== Gm16286 – Predicted gene 16286, Mus musculus ==

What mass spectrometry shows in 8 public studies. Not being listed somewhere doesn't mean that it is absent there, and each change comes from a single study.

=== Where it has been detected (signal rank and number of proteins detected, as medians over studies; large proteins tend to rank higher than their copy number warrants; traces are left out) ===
RAW264.7 cells	no. 1500 of 2800 (1 study)
pluripotent stem cells	no. 2600 of 7000 (1 study)
midbrain	no. 2400 of 5100 (1 study)
striatum	no. 2900 of 6500 (2 studies, 2600 to 3200)
neural progenitor cells	no. 3700 of 6300 (1 study)
cortical astrocytes	no. 4500 of 6500 (1 study)

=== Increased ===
Ndufs4 knockout vs non-targeting control [allograft tumors of mouse melanoma cells grown in C57BL/6 mice]: 2x (n=4)
Maea conditional knockout (Vav1-Cre) vs wild type [sorted blood reticulocytes of mice]: 1.8x (n=2)